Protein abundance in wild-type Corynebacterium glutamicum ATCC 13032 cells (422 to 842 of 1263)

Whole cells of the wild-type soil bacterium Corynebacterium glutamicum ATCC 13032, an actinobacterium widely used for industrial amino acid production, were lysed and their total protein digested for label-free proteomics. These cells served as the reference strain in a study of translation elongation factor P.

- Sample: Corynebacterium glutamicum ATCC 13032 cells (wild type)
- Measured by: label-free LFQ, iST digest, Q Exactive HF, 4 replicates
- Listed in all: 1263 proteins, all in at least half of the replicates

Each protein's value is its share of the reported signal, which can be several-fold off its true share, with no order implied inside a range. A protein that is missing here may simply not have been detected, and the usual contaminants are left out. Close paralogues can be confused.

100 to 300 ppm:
Gene,Protein
argC,N-acetyl-gamma-glutamyl-phosphate reductase
argD,Acetylornithine aminotransferase
argF,Ornithine carbamoyltransferase
argV,Arginine transport ATP-binding protein ArgV
aroC,Chorismate synthase
Cgl0045,Protein serine/threonine phosphatases
Cgl0047,FHA domain-containing protein
Cgl0071,DoxX family membrane protein
Cgl0078,Uncharacterized protein
Cgl0107,Lactoylglutathione lyase and related lyases
Cgl0121,Transcriptional regulators
Cgl0125,Hypothetical membrane protein
Cgl0148,Predicted enzyme related to lactoylglutathione lyase
Cgl0226,Prephenate dehydrogenase
Cgl0242,"DNA polymerase III, gamma/tau subunits"
Cgl0245,Predicted glutamine amidotransferase
Cgl0323,Nucleoside-diphosphate-sugar epimerases
Cgl0333,"dTDP-4-dehydrorhamnose 3,5-epimerase and related enzymes"
Cgl0334,"dTDP-glucose 4,6-dehydratase"
Cgl0336,"ABC-type Fe3+-siderophores transport systems, periplasmic components"
Cgl0340,Serine proteases of the peptidase family S9A
Cgl0354,Glycosyltransferases involved in cell wall biogenesis
Cgl0363,Glycosyltransferases involved in cell wall biogenesis
Cgl0404,"Two-component system, response regulators consisting of a CheY-like receiver domain and a HTH DNA-binding domain"
Cgl0408,Exopolyphosphatase
Cgl0409,Hypothetical membrane protein
Cgl0429,Uroporphyrinogen-III synthase
Cgl0436,Protoporphyrinogen oxidase
Cgl0438,"Phosphoglycerate mutase/fructose-2,6-bisphosphatase"
Cgl0559,Uncharacterized BCR
Cgl0601,Anti-sigma-D factor RsdA sigma factor binding region domain-containing protein
Cgl0608,Uncharacterized protein
Cgl0646,"ABC-type Fe3+-siderophores transport systems, periplasmic components"
Cgl0654,"Carbon starvation protein, predicted membrane protein"
Cgl0702,DUF6815 domain-containing protein
Cgl0709,Biotin-(Acetyl-CoA carboxylase) ligase
Cgl0786,UPF0182 protein Cgl0786/cg0896
Cgl0791,Trypsin
Cgl0825,rRNA methylases
Cgl0830,Probable FK506-binding protein
Cgl0841,Uncharacterized protein
Cgl0854,DNA helicase
Cgl0858,Membrane proteins related to metalloendopeptidases
Cgl0863,Repressor of the high-affinity (Methyl) ammonium uptake system
Cgl0912,"ABC-type transporter, duplicated ATPase component"
Cgl0915,Uncharacterized ACR
Cgl0937,Glyceraldehyde-3-phosphate dehydrogenase/erythrose-4-phosphate dehydrogenase
Cgl0969,Uncharacterized protein
Cgl0976,Uncharacterized ACR
Cgl0977,Exopolyphosphatase
Cgl0983,Hypothetical membrane protein
Cgl1001,Sortase and related acyltransferases
Cgl1102,Ferredoxin 3
Cgl1114,DUF3117 domain-containing protein
Cgl1115,SAM-dependent methyltransferases
Cgl1117,Predicted glycosyltransferases
Cgl1119,Methyltransferase
Cgl1123,Iron-sulfur cluster carrier protein
Cgl1132,Shikimate 5-dehydrogenase
Cgl1202,Putative translation factor (SUA5)
Cgl1207,ATP synthase subunit c
Cgl1219,Thioredoxin domain-containing protein
Cgl1254,"ABC-type transporter, periplasmic component"
Cgl1272,"Acetolactate synthase, small subunit"
Cgl1282,Uncharacterized ACR
Cgl1353,DNA polymerase I-3-5 exonuclease and polymerase domains
Cgl1372,Predicted nucleoside-diphosphate-sugar epimerases
Cgl1375,"Zn-dependent hydrolases, including glyoxylases"
Cgl1388,rRNA methylases
Cgl1405,UPF0434 protein Cgl1405
Cgl1410,Predicted sugar phosphatases of the HAD superfamily
Cgl1415,SteA-like C-terminal domain-containing protein
Cgl1426,Pseudouridine synthase
Cgl1443,Uncharacterized ACR
Cgl1498,Predicted SAM-dependent methyltransferase involved in tRNA-Met maturation
Cgl1499,M18 family aminopeptidase
Cgl1507,"Methionine synthase I, cobalamin-binding domain"
Cgl1523,Phospholipid-binding protein
Cgl1529,"Methylmalonyl-CoA mutase, N-terminal domain/subunit"
Cgl1530,"Methylmalonyl-CoA mutase, N-terminal domain/subunit"
Cgl1543,Predicted nucleoside-diphosphate-sugar epimerases
Cgl1554,"ABC-type transporter, duplicated ATPase component"
Cgl1560,NifU homologs involved in Fe-S cluster formation
Cgl1561,Cysteine desulfurase
Cgl1577,"Uncharacterized BCR, stimulates glucose-6-P dehydrogenase activity"
Cgl1598,Ribulose-phosphate 3-epimerase
Cgl1599,tRNA and rRNA cytosine-C5-methylases
Cgl1630,Predicted periplasmic solute-binding protein
Cgl1638,Predicted membrane protein
Cgl1639,ABC transporter ATP-binding protein
Cgl1651,Uncharacterized protein Cgl1651/cg1859
Cgl1659,Preprotein translocase subunit YajC
Cgl1672,Predicted iron-dependent peroxidase
Cgl1673,Uncharacterized BCR
Cgl1746,Lsr2 family protein
Cgl1898,Conserved domain frequently associated with peptide methionine sulfoxide reductase
Cgl1903,Uncharacterized RNA methyltransferase Cgl1903/cg2084
Cgl1904,DUF3710 domain-containing protein
Cgl1910,Transcriptional regulators
Cgl1919,RNA polymerase sigma factor
Cgl1925,Transcriptional regulator
Cgl1937,Phosphocarrier protein HPr
Cgl1938,AraC effector-binding domain-containing protein
Cgl1941,Uncharacterized protein
Cgl1965,YCII-related domain-containing protein
Cgl1978,Riboflavin biosynthesis protein
Cgl2003,Dihydrolipoamide dehydrogenase/glutathione oxidoreductase and related enzymes
Cgl2005,Hypothetical membrane protein
Cgl2034,Signal peptidase I
Cgl2035,"ABC-type Fe3+-siderophores transport systems, periplasmic components"
Cgl2060,Nitrogen regulatory protein PII
Cgl2081,Uncharacterized protein
Cgl2105,Secreted protein
Cgl2116,DNA polymerase III epsilon subunit and related 3-5 exonucleases
Cgl2160,UDP-N-acetylmuramoylalanine-D-glutamate ligase
Cgl2172,Geranylgeranyl pyrophosphate synthase
Cgl2197,Uncharacterized ACR
Cgl2198,Hypothetical membrane protein
Cgl2210,Hypothetical membrane protein
Cgl2229,Glutamine synthase
Cgl2251,Uncharacterized BCR
Cgl2275,Chromosome segregation ATPases
Cgl2280,Fe2+/Zn2+ uptake regulation proteins
Cgl2288,"Phosphate starvation-inducible protein PhoH, predicted ATPase"
Cgl2301,Zn-dependent oligopeptidases
Cgl2360,Uncharacterized protein
Cgl2372,Predicted acetyltransferase
Cgl2422,DUF1542 domain-containing protein
Cgl2440,FAD-dependent urate hydroxylase HpyO/Asp monooxygenase CreE-like FAD/NAD(P)-binding domain-containing protein
Cgl2444,Dehydrogenases with different specificities (Related to short-chain alcohol dehydrogenases)
Cgl2489,Peroxiredoxin
Cgl2500,dITP/XTP pyrophosphatase
Cgl2508,Metal-dependent hydrolases of the beta-lactamase superfamily III
Cgl2514,Uncharacterized protein
Cgl2517,Nicotinate phosphoribosyltransferase
Cgl2536,Pyridoxamine 5'-phosphate oxidase
Cgl2540,Thioredoxin-like fold domain-containing protein
Cgl2553,"ABC-type transporter, ATPase component"
Cgl2564,Predicted acetyltransferase
Cgl2582,DUF3073 domain-containing protein
Cgl2586,Acyl-CoA hydrolase
Cgl2599,PLP-dependent aminotransferases
Cgl2601,Diadenosine tetraphosphate (Ap4A) hydrolase and other HIT family hydrolases
Cgl2610,"Thiamine pyrophosphate-requiring enzymes [acetolactate synthase, pyruvate dehydrogenase (Cytochrome), glyoxylate carboligase, phosphonopyruvate decarboxylase]"
Cgl2623,Uncharacterized protein
Cgl2626,Trehalose 6-phosphate phosphatase
Cgl2642,"Phosphotransferase system IIC components, glucose/maltose/N-acetylglucosamine-specific"
Cgl2692,"7,8-dihydro-6-hydroxymethylpterin-pyrophosphokinase"
Cgl2693,"7,8-dihydroneopterin aldolase"
Cgl2694,Dihydropteroate synthase
Cgl2697,Hypoxanthine-guanine phosphoribosyltransferase
Cgl2709,Uncharacterized NAD(FAD)-dependent dehydrogenases
Cgl2737,LytR/CpsA/Psr regulator C-terminal domain-containing protein
Cgl2817,Sulfite reductase hemoprotein beta-component
Cgl2829,Acetylornithine deacetylase/Succinyl-diaminopimelate desuccinylase and related deacylases
Cgl2838,Hemoglobin-like flavoprotein
Cgl2844,PLP-dependent aminotransferases
Cgl2847,Predicted UDP-glucose 6-dehydrogenase
Cgl2860,Uncharacterized protein
Cgl2870,Acetyl-CoA carboxylase beta subunit
Cgl2874,Uncharacterized protein
Cgl2883,Hypothetical membrane protein
Cgl2889,Peptidoglycan recognition protein family domain-containing protein
Cgl2918,L-lactate dehydrogenase (FMN-dependent) and related alpha-hydroxy acid dehydrogenases
Cgl2935,"Two-component system, response regulators consisting of a CheY-like receiver domain and a HTH DNA-binding domain"
Cgl2941,Transcriptional regulator
Cgl2948,NYN domain-containing protein
Cgl2949,"Phage shock protein A (IM30), suppresses sigma54-dependent transcription"
Cgl2986,Membrane carboxypeptidase (Penicillin-binding protein)
Cgl2991,Uncharacterized enzyme involved in biosynthesis of extracellular polysaccharides
Cgl2998,UPF0371 protein Cgl2998/cg3325
Cgl2999,Starvation-inducible DNA-binding protein
Cgl3007,Malic enzyme
Cgl3016,Nitroreductase
Cgl3022,"2-keto-4-pentenoate hydratase/2-oxohepta-3-ene-1,7-dioic acid hydratase (Catechol pathway)"
Cgl3037,Phosphotransferase system mannitol/fructose-specific IIA domain (Ntr-type)
Cgl3076,NADPH:quinone reductase and related Zn-dependent oxidoreductases
Cgl3091,Thioredoxin
Cgl3092,N-acetylmuramoyl-L-alanine amidase
Cgl3094,Predicted transcriptional regulators
Cgl3095,ATPases involved in chromosome partitioning
clpX,ATP-dependent Clp protease ATP-binding subunit ClpX
cmk,Cytidylate kinase
cobT,Nicotinate-nucleotide--dimethylbenzimidazole phosphoribosyltransferase
cysS,Cysteine--tRNA ligase
dapD,"2,3,4,5-tetrahydropyridine-2,6-dicarboxylate N-succinyltransferase"
dapE,Succinyl-diaminopimelate desuccinylase
dapF,Diaminopimelate epimerase
dcd,"dCTP deaminase, dUMP-forming"
def1,Peptide deformylase 1
dld,Quinone-dependent D-lactate dehydrogenase
dnaA,Chromosomal replication initiator protein DnaA
dnaJ2,Chaperone protein DnaJ 2
dut,Deoxyuridine 5'-triphosphate nucleotidohydrolase
dxr,1-deoxy-D-xylulose 5-phosphate reductoisomerase
era,GTPase Era
fmt,Methionyl-tRNA formyltransferase
ftsY,Signal recognition particle receptor FtsY
galE,UDP-glucose 4-epimerase
gatC,Aspartyl/glutamyl-tRNA(Asn/Gln) amidotransferase subunit C
glgB,"1,4-alpha-glucan branching enzyme GlgB"
glgE,"Alpha-1,4-glucan:maltose-1-phosphate maltosyltransferase"
gluB,Glutamate-binding protein GluB
gmk,Guanylate kinase
hemC,Porphobilinogen deaminase
hemL,"Glutamate-1-semialdehyde 2,1-aminomutase"
hisC,Histidinol-phosphate aminotransferase
hisE,Phosphoribosyl-ATP pyrophosphatase
hisG,ATP phosphoribosyltransferase
hisN,Histidinol-phosphatase
idi,Isopentenyl-diphosphate Delta-isomerase
ilvA,L-threonine dehydratase biosynthetic IlvA
ispH,4-hydroxy-3-methylbut-2-enyl diphosphate reductase
leuB,3-isopropylmalate dehydrogenase
leuC,3-isopropylmalate dehydratase large subunit
lexA,LexA repressor
ligA,DNA ligase
map,Methionine aminopeptidase
menD,2-succinyl-5-enolpyruvyl-6-hydroxy-3-cyclohexene-1-carboxylate synthase
menG,Demethylmenaquinone methyltransferase
metN,Methionine import ATP-binding protein MetN
mfd,Transcription-repair-coupling factor
miaB,tRNA-2-methylthio-N(6)-dimethylallyladenosine synthase
mrx1,Mycoredoxin 1
mshB,1D-myo-inositol 2-acetamido-2-deoxy-alpha-D-glucopyranoside deacetylase
mshC,L-cysteine:1D-myo-inositol 2-amino-2-deoxy-alpha-D-glucopyranoside ligase
msrA,Peptide methionine sulfoxide reductase MsrA
murA,UDP-N-acetylglucosamine 1-carboxyvinyltransferase
murF,UDP-N-acetylmuramoyl-tripeptide--D-alanyl-D-alanine ligase
nadE,NH(3)-dependent NAD(+) synthetase
nusB,Transcription antitermination protein NusB
orn,Oligoribonuclease
pat,Aromatic amino acid aminotransferase
pkk2A,Putative GDP-polyphosphate phosphotransferase PKK2A
ppk2B,Polyphosphate kinase PPK2B
proC,Pyrroline-5-carboxylate reductase
purK,N5-carboxyaminoimidazole ribonucleotide synthase
purT,Formate-dependent phosphoribosylglycinamide formyltransferase
pyrD,Dihydroorotate dehydrogenase (quinone)
pyrG,CTP synthase
rbfA,Ribosome-binding factor A
ribBA,Riboflavin biosynthesis protein RibBA
rimM,Ribosome maturation factor RimM
rph,Ribonuclease PH
rpmD,Large ribosomal subunit protein uL30
rsmA,Ribosomal RNA small subunit methyltransferase A
rsmG,Ribosomal RNA small subunit methyltransferase G
rsmH,Ribosomal RNA small subunit methyltransferase H
secA2,Protein translocase subunit SecA 2
secD,Protein translocase subunit SecD
sepF,Cell division protein SepF
tgt,Queuine tRNA-ribosyltransferase
thiX,Thiamine biosynthesis protein X
thrB,Homoserine kinase
thyA,Thymidylate synthase
trpA,Tryptophan synthase alpha chain
trpB,Tryptophan synthase beta chain
uvrA,UvrABC system protein A

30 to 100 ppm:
Gene,Description
acnR,HTH-type transcriptional repressor AcnR
amn,AMP nucleosidase
apt,Adenine phosphoribosyltransferase
argJ,Arginine biosynthesis bifunctional protein ArgJ
aroG,Phospho-2-dehydro-3-deoxyheptonate aldolase
aroQ,3-dehydroquinate dehydratase
aspA,Aspartate ammonia-lyase
cg3189,Decaprenyl-phosphate phosphoribosyltransferase
Cgl0051,NAD-dependent aldehyde dehydrogenases
Cgl0093,Uncharacterized protein
Cgl0094,"Molecular chaperone, HSP90 family"
Cgl0100,Predicted oxidoreductases (Related to aryl-alcohol dehydrogenases)
Cgl0199,Glyoxalase-like domain-containing protein
Cgl0206,Na+/alanine symporter
Cgl0246,UDP-N-acetylmuramyl tripeptide synthase
Cgl0276,Predicted phosphohydrolases
Cgl0278,Membrane carboxypeptidase (Penicillin-binding protein)
Cgl0321,Dehydrogenases with different specificities (Related to short-chain alcohol dehydrogenases)
Cgl0325,Glycosyltransferases involved in cell wall biogenesis
Cgl0345,Protein-tyrosine-phosphatase
Cgl0349,Sugar transferases involved in lipopolysaccharide synthesis
Cgl0364,Acetyltransferases (The isoleucine patch superfamily)
Cgl0370,Hypothetical membrane protein
Cgl0377,Uncharacterized protein
Cgl0450,Acyl-CoA synthetases (AMP-forming)/AMP-acid ligases II
Cgl0487,Hypothetical membrane protein
Cgl0500,"ABC-type transporter, ATPase component"
Cgl0525,"Aldo/keto reductases, related to diketogulonate reductase"
Cgl0591,Predicted hydrolases or acyltransferases (Alpha/beta hydrolase superfamily)
Cgl0674,"ABC-type transporter, periplasmic component"
Cgl0679,Hypothetical membrane protein
Cgl0686,Metal-dependent amidase/aminoacylase/carboxypeptidase
Cgl0719,Dehydrogenases with different specificities (Related to short-chain alcohol dehydrogenases)
Cgl0733,TIGR03089 family protein
Cgl0738,"Type II restriction enzyme, methylase subunits"
Cgl0739,"Superfamily II DNA/RNA helicases, SNF2 family"
Cgl0741,Predicted glycosyltransferases
Cgl0762,Uncharacterized protein
Cgl0767,RNA polymerase sigma factor
Cgl0774,TIGR02569 family protein
Cgl0785,Uncharacterized protein
Cgl0808,"ABC-type Fe3+-siderophores transport systems, periplasmic components"
Cgl0815,Hypothetical membrane protein
Cgl0827,DUF3071 domain-containing protein
Cgl0831,Acetyl-CoA carboxylase beta subunit
Cgl0877,Molybdopterin biosynthesis enzymes
Cgl0918,Predicted hydrolases of the HAD superfamily
Cgl0993,Flavodoxin domain-containing protein
Cgl1063,Uncharacterized Zn-ribbon-containing protein involved in phosphonate metabolism
Cgl1085,Excinuclease ATPase subunit
Cgl1094,"Arsenate reductase and related proteins, glutaredoxin family"
Cgl1103,PLP-dependent aminotransferases
Cgl1116,Beta-fructosidases (Levanase/invertase)
Cgl1161,Hypothetical membrane protein
Cgl1220,"Coenzyme F420-dependent N5,N10-methylene tetrahydromethanopterin reductase and related flavin-dependent oxidoreductases"
Cgl1243,Exonuclease domain-containing protein
Cgl1248,Siderophore-interacting protein
Cgl1283,Lipoprotein
Cgl1291,SAM-dependent methyltransferases
Cgl1292,Isochorismate synthase
Cgl1318,NTP pyrophosphohydrolases including oxidative damage repair enzymes
Cgl1328,N6-adenine-specific methylase
Cgl1334,Predicted membrane protein
Cgl1439,Hydrolases of the alpha/beta superfamily
Cgl1450,Superfamily II DNA and RNA helicases
Cgl1454,SAM-dependent methyltransferases
Cgl1506,Predicted phosphatase/phosphohexomutase
Cgl1559,Putative aromatic ring hydroxylating enzyme
Cgl1590,Putative gluconeogenesis factor
Cgl1591,Nucleotide-binding protein Cgl1591/cg1794
Cgl1614,Predicted nucleoside-diphosphate sugar epimerases (SulA family)
Cgl1615,YbjN domain-containing protein
Cgl1616,YbjN domain-containing protein
Cgl1634,Aminoglycoside phosphotransferase domain-containing protein
Cgl1823,Periplasmic serine proteases (ClpP class)
Cgl1900,DUF3000 domain-containing protein
Cgl1906,Hypothetical membrane protein
Cgl1914,DNA or RNA helicases of superfamily II
Cgl1924,Superfamily II DNA and RNA helicases
Cgl1927,HrpA-like helicases
Cgl1969,Mycothiol-dependent maleylpyruvate isomerase metal-binding domain-containing protein
Cgl1990,"ABC-type transporter, periplasmic component"
Cgl1998,Uroporphyrinogen-III methylase
Cgl2080,Glycerate kinase
Cgl2106,Transcriptional regulator
Cgl2130,DNA-directed DNA polymerase
Cgl2143,L-asparaginase/archaeal Glu-tRNAGln amidotransferase subunit D
Cgl2153,Pyridoxal phosphate homeostasis protein
Cgl2154,Purine nucleoside phosphorylase Cgl2154/cg2365
Cgl2174,Uncharacterized protein
Cgl2184,1-acyl-sn-glycerol-3-phosphate acyltransferase
Cgl2216,"Uncharacterized ACR, double-stranded beta-helix domain"
Cgl2217,NTP pyrophosphohydrolases including oxidative damage repair enzymes
Cgl2227,heme oxygenase (biliverdin-producing)
Cgl2232,SPOR domain-containing protein
Cgl2236,"Phosphoglycerate mutase/fructose-2,6-bisphosphatase"
Cgl2238,GTP cyclohydrolase 1 type 2 homolog
Cgl2239,Predicted phosphatases
Cgl2240,Protein-tyrosine-phosphatase
Cgl2256,Predicted sugar phosphatases of the HAD superfamily
Cgl2277,Uncharacterized protein
Cgl2304,"Uncharacterized protein, probably involved in trehalose biosynthesis"
Cgl2308,DUF4352 domain-containing protein
Cgl2345,Ankyrin repeat proteins
Cgl2355,Uncharacterized protein Cgl2355/cg2587
Cgl2358,Xanthine/uracil permeases
Cgl2378,Molecular chaperone
Cgl2388,SGNH hydrolase-type esterase domain-containing protein
Cgl2390,Acyl-CoA:acetate CoA transferase alpha subunit
Cgl2393,Predicted hydrolases or acyltransferases (Alpha/beta hydrolase superfamily)
Cgl2487,Amidases related to nicotinamidase
Cgl2527,Transcriptional regulators
Cgl2551,Na+/H+-dicarboxylate symporters
Cgl2570,tRNA-dihydrouridine synthase
Cgl2591,Glutathione peroxidase
Cgl2625,Lipocalin-like domain-containing protein
Cgl2643,Beta-fructosidases (Levanase/invertase)
Cgl2646,Dihydrodipicolinate synthase/N-acetylneuraminate lyase
Cgl2679,IMP dehydrogenase/GMP reductase
Cgl2688,Panthothenate synthetase
Cgl2690,Hypothetical membrane protein
Cgl2706,DUF4178 domain-containing protein
Cgl2719,Uncharacterized protein
Cgl2721,Uncharacterized protein
Cgl2724,Hypothetical membrane protein
Cgl2736,Putative glutamate--cysteine ligase 2
Cgl2785,"Coenzyme F420-dependent N5,N10-methylene tetrahydromethanopterin reductase and related flavin-dependent oxidoreductases"
Cgl2819,Uncharacterized BCR
Cgl2836,"Membrane protease subunits, stomatin/prohibitin homologs"
Cgl2851,"Uncharacterized BCR, vancomycin resistance protein"
Cgl2867,Predicted drug exporters of the RND superfamily
Cgl2881,Membrane-associated phospholipid phosphatase
Cgl2892,1-acyl-sn-glycerol-3-phosphate acyltransferase
Cgl3008,Sugar (Pentulose and hexulose) kinases
coaE,Dephospho-CoA kinase
ftsK,DNA translocase FtsK
ftsQ,Cell division protein FtsQ
hisH,Imidazole glycerol phosphate synthase subunit HisH
ipsA,HTH-type transcriptional regulator IpsA
leuD,3-isopropylmalate dehydratase small subunit
lipB,Octanoyltransferase
menB,"1,4-dihydroxy-2-naphthoyl-CoA synthase"
metE,5-methyltetrahydropteroyltriglutamate--homocysteine methyltransferase
mshD,Mycothiol acetyltransferase
murB1,UDP-N-acetylenolpyruvoylglucosamine reductase 1
nucS,Endonuclease NucS
pheA,Prephenate dehydratase
purE,N5-carboxyaminoimidazole ribonucleotide mutase
purN,Phosphoribosylglycinamide formyltransferase
ramA,HTH-type transcriptional activator RamA
rbsK,Ribokinase
recR,Recombination protein RecR
relA,GTP pyrophosphokinase
secE,Protein translocase subunit SecE
secF,Protein-export membrane protein SecF
tatB,Sec-independent protein translocase protein TatB
thyX,Flavin-dependent thymidylate synthase
tmk,Thymidylate kinase
trmD,tRNA (guanine-N(1)-)-methyltransferase
trpC,Tryptophan biosynthesis protein TrpCF
ureC,Urease subunit alpha
uvrB,UvrABC system protein B
ybeY,Endoribonuclease YbeY